Proteins in immunodepleted blood plasma of control male Sprague Dawley rats at postnatal day 200

This material is blood plasma from untreated adult male Sprague Dawley rats at postnatal day 200, used as the control for a model in which neonatal estrogen exposure leads to chronic prostate inflammation. High-abundance plasma proteins were removed by affinity depletion before label-free LC-MS/MS.

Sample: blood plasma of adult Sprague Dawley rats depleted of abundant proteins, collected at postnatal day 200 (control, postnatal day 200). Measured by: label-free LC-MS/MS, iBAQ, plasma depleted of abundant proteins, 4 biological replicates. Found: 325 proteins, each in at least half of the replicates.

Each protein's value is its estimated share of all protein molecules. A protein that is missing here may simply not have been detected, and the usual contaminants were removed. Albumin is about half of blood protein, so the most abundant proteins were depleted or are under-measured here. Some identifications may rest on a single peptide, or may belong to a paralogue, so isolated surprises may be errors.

rank	id	description	amount (%)	seen_in
1	A1i3	Alpha-1-inhibitor 3	5.2	4/4
2	LOC297568	Murinoglobulin-1	4.6	4/4
3	Mug1	Murinoglobulin-1	4.1	4/4
4	Apoe	Apolipoprotein E	3.9	4/4
5	Q65ZS7	Rat apolipoprotein E protein	3.9	4/4
6	Mug2	Murinoglobulin-2	3.6	4/4
7	Mug2	Murinoglobulin-2	3.4	4/4
8	Ahsg	Alpha-2-HS-glycoprotein	2.8	4/4
9	Q9JMK6	TED_complement domain-containing protein	2.6	4/4
10	G3V9J1	Uncharacterized protein	2.6	4/4
11	A1m	Alpha-1-macroglobulin	2.2	4/4
12	Serpina3k	Serine protease inhibitor A3K	2.1	4/4
13	Serpina3c	Serine (or cysteine) proteinase inhibitor, clade A, member 3C	2.1	4/4
14	Fga	Fga protein	1.5	4/4
15	Tf	Serotransferrin	1.5	4/4
16	Ttr	Transthyretin	1.5	4/4
17	Apoa1	Apolipoprotein A-I	1.5	4/4
18	Q9ERD1	Clusterin	1.3	4/4
19	C3	Complement C3	1.3	4/4
20	LOC299282	Serine protease inhibitor A3N	1.3	4/4
21	Serpina3l	Serine protease inhibitor A3L	1.3	4/4
22	P09005	Serine protease inhibitor 2.1	1.2	4/4
23	Apoc3	Apolipoprotein C-III	1.2	4/4
24	Alb	Albumin	1.1	4/4
25	Hpx	Hemopexin	1.1	4/4
26	Tf	Serotransferrin	1	4/4
27	Gc	Group specific component	0.89	4/4
28	Gc	Vitamin D-binding protein	0.88	4/4
29	crp	Pentaxin	0.88	4/4
30	LOC299282	Serine protease inhibitor A3N	0.82	4/4
31	LOC367586	LOC367586 protein	0.78	4/4
32	Kng2	Kininogen 1	0.68	4/4
33	Igg-2a	Ig gamma-2A chain C region	0.68	4/4
34	Apoc3	Apolipoprotein C-III	0.67	4/4
35	Clu	Clusterin	0.64	4/4
36	Cfb	B-factor, properdin	0.58	4/4
37	Fgb	Fibrinogen beta chain	0.55	4/4
38	Itih4	Inter alpha-trypsin inhibitor, heavy chain 4	0.52	4/4
39	Saa4	Serum amyloid A protein	0.51	4/4
40	D3ZE00	Ig-like domain-containing protein	0.49	3/4
41	ENSRNOG00000062976	Ig-like domain-containing protein	0.49	3/4
42	F1M0H4	Ig-like domain-containing protein	0.49	3/4
43	A0A0G2K3A6	Ig-like domain-containing protein	0.49	3/4
44	Fetub	Fetuin-B	0.49	4/4
45	A0A0G2JWW4	Ig-like domain-containing protein	0.41	3/4
46	A0A0G2JYX2	Ig-like domain-containing protein	0.41	3/4
47	A0A0G2JUY4	Ig-like domain-containing protein	0.41	3/4
48	M0R5S4	Ig-like domain-containing protein	0.41	3/4
49	D3ZJW6		0.41	3/4
50	A0A0G2K473	Ig-like domain-containing protein	0.41	3/4
51	A0A0G2K4A4	Ig-like domain-containing protein	0.41	3/4
52	M0R8Q9	Ig-like domain-containing protein	0.41	3/4
53	A0A0G2K304	Ig-like domain-containing protein	0.41	3/4
54	A0A0G2K290	Ig-like domain-containing protein	0.41	3/4
55	M0RBL2	Ig-like domain-containing protein	0.41	3/4
56	AABR07065814.2	Ig-like domain-containing protein	0.41	4/4
57	Map1	T-kininogen 1	0.41	4/4
58	Q63581	Cystatin kininogen-type domain-containing protein	0.4	4/4
59	M0RDF2	Ig-like domain-containing protein	0.4	2/4
60	F1LXY6	Ig-like domain-containing protein	0.4	2/4
61	F8SQR6	Immunglobulin heavy chain variable region	0.4	2/4
62	D4A3D1	Ig-like domain-containing protein	0.4	2/4
63	A0A0G2K7S9	Ig-like domain-containing protein	0.4	2/4
64	F1M3H2	Ig-like domain-containing protein	0.4	2/4
65	AABR07065782.1	Ig-like domain-containing protein	0.4	2/4
66	Serpina1	Alpha-1-antiproteinase	0.38	4/4
67	Apoh	Beta-2-glycoprotein 1	0.37	4/4
68	Cfb	Complement factor B	0.36	4/4
69	P08932	T-kininogen 2	0.36	4/4
70	Kng1	Kininogen-1	0.36	4/4
71	Q6LE95	Kininogen	0.36	4/4
72	A0A0G2K758	Ig-like domain-containing protein	0.35	3/4
73	ENSRNOG00000066892	Ig-like domain-containing protein	0.34	2/4
74	A0A0G2K4I8	Ig-like domain-containing protein	0.34	2/4
75	ENSRNOG00000068413	Ig-like domain-containing protein	0.34	2/4
76	M0RDR6	Ig-like domain-containing protein	0.34	2/4
77	F1M4R1	Ig-like domain-containing protein	0.34	2/4
78	M0R845	Ig-like domain-containing protein	0.34	2/4
79	ENSRNOG00000066380	Ig-like domain-containing protein	0.34	2/4
80	Apoh	Apolipoprotein H	0.33	4/4
81	Serpina3n	Serine protease inhibitor A3N	0.33	4/4
82	Gsn	Gelsolin	0.31	4/4
83	A0A0G2JT95	Ig-like domain-containing protein	0.31	3/4
84	Q5FX35	Alpha 2 macroglobulin cardiac isoform	0.31	4/4
85	LOC100909605	Serine protease inhibitor A3F-like	0.3	4/4
86	A0A0G2JZL1	Ig-like domain-containing protein	0.3	2/4
87	F1LT85	Ig-like domain-containing protein	0.3	2/4
88	ENSRNOG00000068908	Ig-like domain-containing protein	0.3	2/4
89	Serpina3m	Serine protease inhibitor A3M	0.29	4/4
90	E0A3N4	Serpina3n-like protein	0.28	4/4
91	Hbb	Globin a4	0.28	4/4
92	Hbb	Hemoglobin subunit beta-1	0.28	4/4
93	Apoc2	Apolipoprotein C-II	0.26	4/4
94	Kng1	Kininogen-1	0.25	4/4
95	Itih3	Inter-alpha-trypsin inhibitor heavy chain H3	0.25	4/4
96	Cp	Ceruloplasmin	0.24	4/4
97	Apoa4	Apolipoprotein A-IV	0.23	4/4
98	Plg	Plasminogen	0.23	4/4
99	Q5D1M8	Alpha 2 macroglobulin cardiac isoform	0.2	3/4
100	Ighm	Immunoglobulin heavy constant mu	0.2	4/4
101	Itih2	Inter-alpha-trypsin inhibitor heavy chain 2	0.19	4/4
102	Ighg	Ighg protein	0.18	4/4
103	Serpinf2	RCG33981, isoform CRA_a	0.18	4/4
104	Cops5	COP9 (Constitutive photomorphogenic) homolog, subunit 5 (Arabidopsis thaliana)	0.18	4/4
105	Fgg	Fibrinogen gamma chain	0.17	4/4
106	Actb	Beta-actin	0.16	4/4
107	Serpinc1	Serine (Or cysteine) peptidase inhibitor, clade C (Antithrombin), member 1	0.15	4/4
108	C4a	Complement C4A	0.15	4/4
109	Crp	C-reactive protein	0.15	4/4
110	Clu	Clusterin	0.15	4/4
111	A2m	Alpha-2-macroglobulin	0.14	4/4
112	LOC103689965	Complement C4-like	0.14	4/4
113	C4a	Complement component 4, gene 1	0.14	4/4
114	C4	Complement C4	0.14	4/4
115	C4b	Complement C4B (Chido blood group)	0.14	4/4
116	Hyal2	Hyaluronidase-2	0.14	4/4
117	Kng2l1	Kng2 protein	0.13	4/4
118	LOC103689965	Complement C4-like	0.13	4/4
119	M0RCK5	Ig-like domain-containing protein	0.12	4/4
120	A0A0G2JTJ7	Ig-like domain-containing protein	0.12	4/4
121	M0RCC9	Ig-like domain-containing protein	0.12	4/4
122	M0RDW9	Ig-like domain-containing protein	0.12	4/4
123	A0A0G2K8C3	Ig-like domain-containing protein	0.12	4/4
124	A0A0G2K8P1	Ig-like domain-containing protein	0.12	4/4
125	A0A0G2K3L1	Ig-like domain-containing protein	0.12	4/4
126	M0R5A0	Ig-like domain-containing protein	0.12	4/4
127	Orm1	Alpha-1-acid glycoprotein	0.12	4/4
128	sap	Pentaxin	0.11	4/4
129	LOC286987	Hemiferrin	0.11	4/4
130	Afm	Afm protein	0.11	4/4
131	Itih1	Inter-alpha trypsin inhibitor, heavy chain 1	0.11	4/4
132	Ces1c	Carboxylesterase 1C	0.1	4/4
133	Actg1	Actin, cytoplasmic 2	0.096	4/4
134	Acta1	Actin, alpha skeletal muscle	0.095	4/4
135	Actg2	Actin, gamma-enteric smooth muscle	0.095	4/4
136	Acta2	Actin, aortic smooth muscle	0.095	4/4
137	Actc1	Actin, alpha cardiac muscle 1	0.095	4/4
138	Mbl1	Mannose-binding protein A	0.094	4/4
139	Apcs	Serum amyloid P-component	0.092	4/4
140	A0A0G2K2D9	Ig-like domain-containing protein	0.092	4/4
141	A0A0G2JXP0	Ig-like domain-containing protein	0.092	4/4
142	P01836	Ig kappa chain C region, A allele	0.085	4/4
143	Kngk	K-kininogen	0.08	4/4
144	C4bpa	Complement component 4 binding protein, alpha	0.079	4/4
145	Il17rb	Interleukin 17 receptor B	0.077	4/4
146	Hp	Haptoglobin	0.075	4/4
147	M0R3Q0	Ig-like domain-containing protein	0.073	4/4
148	M0R585	Ig-like domain-containing protein	0.073	4/4
149	M0R9S8	Ig-like domain-containing protein	0.073	4/4
150	M0RDF0	Ig-like domain-containing protein	0.073	4/4
151	Apoc1	Apolipoprotein C-I	0.071	4/4
152	Fmo4	Dimethylaniline monooxygenase [N-oxide-forming] 4	0.07	4/4
153	LOC501233	Carboxylic ester hydrolase	0.067	4/4
154	Vtn	Vitronectin	0.065	4/4
155	Ak9	Adenylate kinase 9	0.065	4/4
156	LOC498793	LOC498793 protein	0.064	4/4
157	Calm1	Calmodulin-1	0.064	4/4
158	Cfh	Cfh protein	0.063	4/4
159	Tpm4	Tropomyosin alpha-4 chain	0.062	4/4
160	Alpl	Alkaline phosphatase	0.059	4/4
161	Alpl	Alkaline phosphatase, tissue-nonspecific isozyme	0.059	4/4
162	Calm2	Calmodulin-2	0.057	4/4
163	Tnnc2	Troponin C, skeletal muscle	0.057	4/4
164	Hrg	Histidine-rich glycoprotein	0.055	4/4
165	P20759	Ig gamma-1 chain C region	0.054	4/4
166	Cfi	Complement factor I	0.054	4/4
167	B2m	Beta-2-microglobulin	0.053	4/4
168	Azgp1	Zinc-alpha-2-glycoprotein	0.051	4/4
169	Azgp1	Alpha-2-glycoprotein 1, zinc	0.051	4/4
170	Ambp	Protein AMBP	0.051	4/4
171	Serpina6	Corticosteroid-binding globulin	0.045	4/4
172	Fn1	Fibronectin	0.044	4/4
173	CERP	Ceruloplasmin	0.044	3/4
174	Serpina4	Kallistatin	0.043	4/4
175	Ighm	Immunoglobulin heavy constant mu	0.042	4/4
176	Tex22	Testis expressed 22	0.039	3/4
177	Igh-1a	Ig gamma-2B chain C region	0.039	4/4
178	Rbp4	Retinol-binding protein 4	0.038	4/4
179	F12	Coagulation factor XII	0.037	4/4
180	Tbx19	T-box 19 (Predicted)	0.037	4/4
181	Apob	Apolipoprotein B-100	0.035	4/4
182	F2	Prothrombin	0.035	4/4
183	Agt	Angiotensinogen	0.034	4/4
184	F5	Coagulation factor V	0.033	4/4
185	F5	Coagulation factor V	0.031	4/4
186	Proc	Vitamin K-dependent protein C	0.03	4/4
187	Serpina7	Thyroxine-binding globulin	0.029	4/4
188	Lsm4	U6 snRNA-associated Sm-like protein LSm4	0.027	4/4
189	Gpx3	Glutathione peroxidase	0.027	4/4
190	Hba1	Hemoglobin subunit alpha-1/2	0.027	4/4
191	Hba-a2	Globin c2	0.027	4/4
192	Apom	Apolipoprotein M	0.024	4/4
193	RGD1306474	Lysozyme f1	0.023	4/4
194	Ces1d	Carboxylic ester hydrolase	0.022	4/4
195	Ces1d	Carboxylic ester hydrolase	0.022	4/4
196	Inhca	LRRGT00161	0.021	4/4
197	Proz	Protein Z, vitamin K-dependent plasma glycoprotein	0.017	4/4
198	Pon1	Serum paraoxonase/arylesterase 1	0.017	4/4
199	Cfhr1	Complement component factor h-like 1	0.017	4/4
200	LOC100361907	Cfh protein	0.016	4/4
201	Q99NC6	Beta-actin FE-3	0.016	2/4
202	A0A0G2K099	Uncharacterized protein	0.016	3/4
203	C9	Complement component C9	0.015	4/4
204	RGD1309362	Interferon-gamma-inducible GTPase Ifgga1 protein	0.015	4/4
205	Q5D178	Alpha 2 macroglobulin cardiac isoform	0.014	4/4
206	Atp5f1a	ATP synthase F(1) complex subunit alpha, mitochondrial	0.014	3/4
207	Meltf	Antigen p97 (Melanoma associated) identified by monoclonal antibodies 133.2 and 96.5 (Predicted)	0.014	3/4
208	RGD1310507	Similar to RIKEN cDNA 1300017J02	0.014	4/4
209	Aplp2	Amyloid-like protein 2	0.013	3/4
210	Q78E17	Alpha-2u globulin	0.013	2/4
211	LOC103694226	Interferon-gamma-inducible GTPase Ifgga2 protein	0.012	4/4
212	A1Z0K8	Beta-actin	0.012	3/4
213	Ecm1	Extracellular matrix protein 1	0.012	4/4
214	Atp2c2	Calcium-transporting ATPase	0.012	3/4
215	AABR07060872.1	Ig-like domain-containing protein	0.011	3/4
216	P01835	Ig kappa chain C region, B allele	0.011	3/4
217	Mmp1	Interstitial collagenase	0.011	4/4
218	Cpn1	Carboxypeptidase N catalytic chain	0.011	3/4
219	Mup4-ps8	Lipocln_cytosolic_FA-bd_dom domain-containing protein	0.011	3/4
220	Q63220	Alpha 2u-globulin	0.011	3/4
221	LC11	Alpha-2u globulin	0.011	3/4
222	Mtmr6	Phosphatidylinositol-3,5-bisphosphate 3-phosphatase MTMR6	0.011	2/4
223	Scin	Scinderin	0.01	4/4
224	Atp2c2	Calcium-transporting ATPase	0.01	3/4
225	Uty	[histone H3]-trimethyl-L-lysine(27) demethylase	0.01	4/4
226	Cfhr4	Complement factor H-related 4	0.0097	4/4
227	Q8R5K7	Platelet complement factor H	0.0097	2/4
228	Fcmr	Immunoglobulin mu Fc receptor	0.0096	3/4
229	RGD1564614	Similar to complement factor H-related protein	0.0088	4/4
230	F13a1	Coagulation factor XIII A chain	0.0082	4/4
231	Gsto1	Glutathione S-transferase omega 1, isoform CRA_a	0.0082	4/4
232	Cpq	Carboxypeptidase Q	0.008	4/4
233	C8b	Complement component C8 beta chain	0.0076	4/4
234	Gsto1	Glutathione S-transferase omega-1	0.0075	4/4
235	Cpn2	Carboxypeptidase N subunit 2	0.0073	4/4
236	Igh-6	Igh-6 protein	0.0072	4/4
237	C8a	Complement C8 alpha chain	0.0072	4/4
238	Ces1e	Carboxylesterase 1E	0.0071	4/4
239	LOC103694855	Globin a1	0.0071	2/4
240	Q63011	Zero beta-globin	0.0071	2/4
241	0 beta-2 globin	0 beta-2 globin	0.0071	2/4
242	Hbb-b1	Beta globin minor gene	0.0071	2/4
243	Hbb-b1	Beta-glo	0.0071	2/4
244	P11517	Hemoglobin subunit beta-2	0.0068	3/4
245	LOC501233	Carboxylesterase 1F	0.0068	4/4
246	Q9JLX9	Beta actin	0.0068	3/4
247	C1s	Complement C1s subcomponent	0.0066	4/4
248	C1qc	Complement C1q subcomponent subunit C	0.0066	3/4
249	C1qc	Complement C1q subcomponent subunit C	0.0066	3/4
250	C5	Complement C5	0.0065	4/4
251	Slco1a6	Solute carrier organic anion transporter family member 1A6	0.0065	3/4
252	Icoslg	Inducible T-cell co-stimulator ligand	0.0063	4/4
253	Serpind1	Heparin cofactor 2	0.0062	4/4
254	C2	Complement component C2	0.0062	4/4
255	Adib	Adiponectin b	0.0061	3/4
256	Cfd	Complement factor D	0.0061	2/4
257	Q6TXE2	LINE-1 retrotransposable element ORF1 protein	0.006	4/4
258	LOC360919	Similar to alpha-fetoprotein	0.0059	3/4
259	Serpinf1	Alpha-2 antiplasmin	0.0058	3/4
260	C6	Complement component C6	0.0057	4/4
261	F9	Coagulation factor IX	0.0057	3/4
262	LOC500183	LOC500183 protein	0.0056	3/4
263	Sod3	Extracellular superoxide dismutase [Cu-Zn]	0.0054	3/4
264	Gpld1	Glycosylphosphatidylinositol specific phospholipase D1, isoform CRA_a	0.0052	4/4
265	Obp3	Alpha-2u globulin	0.0052	3/4
266	LOC298111	Alpha2u globulin	0.0052	4/4
267	LOC299567	LOC299567 protein	0.0051	4/4
268	B2RZB2	Ig-like domain-containing protein	0.005	3/4
269	ENSRNOG00000070169	Ig-like domain-containing protein	0.005	3/4
270	Q63109	Coagulation factor X	0.0048	2/4
271	RGD1566134	Similar to alpha-2u globulin PGCL2	0.0048	4/4
272	Mup5	Lipocln_cytosolic_FA-bd_dom domain-containing protein	0.0048	4/4
273	LOC259244	Alpha-2u globulin	0.0048	3/4
274	LOC298109	Alpha-2u globulin PGCL2	0.0048	4/4
275	P02761	Major urinary protein	0.0048	4/4
276	LOC259244	Alpha-2u globulin PGCL3	0.0048	4/4
277	Mup4	Major urinary protein 4	0.0048	4/4
278	RGD1566134	Alpha-2u globulin	0.0048	4/4
279	F10	Coagulation factor X	0.0047	4/4
280	Ces1f	Carboxylic ester hydrolase	0.0047	4/4
281	Ces1f	Carboxylic ester hydrolase	0.0047	4/4
282	Q63010	Liver carboxylesterase B-1	0.0047	4/4
283	Klkb1	Kallikrein B, plasma 1	0.0046	4/4
284	Klkb1	Plasma kallikrein	0.0046	4/4
285	C8g	Complement C8 gamma chain	0.0045	3/4
286	Ctr9	CTR9 homolog, Paf1/RNA polymerase II complex component	0.0045	4/4
287	C1qa	Complement C1q subcomponent subunit A	0.0042	2/4
288	Mup5	Lipocln_cytosolic_FA-bd_dom domain-containing protein	0.0042	3/4
289	Pglyrp2	Peptidoglycan recognition protein 2	0.0041	4/4
290	Adic	Adiponectin c	0.0039	2/4
291	Serpina5	Serine (Or cysteine) peptidase inhibitor, clade A, member 5	0.0038	2/4
292	O88292	Protein C inhibitor	0.0038	2/4
293	Prr32	Proline-rich 32	0.0038	2/4
294	Ttc13	Ttc13 protein	0.0037	2/4
295	Pros1	Vitamin K-dependent protein S	0.0037	3/4
296	C4bpb	C4b-binding protein beta chain	0.0033	3/4
297	C4bpb	C4b-binding protein beta chain	0.0033	3/4
298	Q9JJI0	Alpha-2u globulin	0.0031	2/4
299	LOC259245	Alpha-2u globulin	0.0031	2/4
300	Igfbp5	Insulin-like growth factor-binding protein 5	0.0031	3/4
301	Igfbp5	Insulin-like growth factor-binding protein 5	0.0029	3/4
302	Q63025	Rat alpha-2u-globulin (S type)	0.0029	2/4
303	Cpb2	Carboxypeptidase B2	0.0029	3/4
304	Hspa12b	Heat shock protein family A (Hsp70) member 12B	0.0028	2/4
305	C1qb	Adiponectin a	0.0027	2/4
306	Serping1	Plasma protease C1 inhibitor	0.0026	3/4
307	Myo18b	Myosin XVIIIb	0.0025	4/4
308	Asns	Asparagine synthetase [glutamine-hydrolyzing]	0.0024	3/4
309	C7	Complement C7	0.0019	3/4
310	Heph	Hephaestin	0.0018	3/4
311	C5	Complement C5	0.0018	2/4
312	Hephl1	Hephaestin-like 1	0.0017	3/4
313	Pstk	Phosphoseryl-tRNA kinase	0.0015	2/4
314	Q9QWQ2	Rat (wistar) alpha-2u globulin mRNA	0.0015	2/4
315	Spp2	Secreted phosphoprotein 24	0.0015	2/4
316	Myl6	Myosin light polypeptide 6	0.0014	2/4
317	Myl6	Myosin light polypeptide 6	0.0014	2/4
318	Trank1	Tetratricopeptide repeat and ankyrin repeat-containing 1	0.0014	3/4
319	Arap2	ArfGAP with RhoGAP domain, ankyrin repeat and PH domain 2	0.00099	2/4
320	Ttc13	Tetratricopeptide repeat domain 13	0.00089	2/4
321	Ccdc7	Coiled-coil domain containing 7	0.00088	2/4
322	Serpina10	Protein Z-dependent protease inhibitor	0.00071	3/4
323	Zfp646	Zinc finger protein 646	0.00032	2/4
324	Lifr	Leukemia inhibitory factor receptor	0.00026	2/4
325	Vwf	von Willebrand factor	0.00022	2/4

Alpha-1-inhibitor 3, the murinoglobulins and apolipoprotein E rank highest, followed by fetuin-A, and complement and serpin proteins, as expected for rat plasma. Albumin, immunoglobulins and transferrin are reduced by the depletion step, so their positions do not reflect their native plasma levels.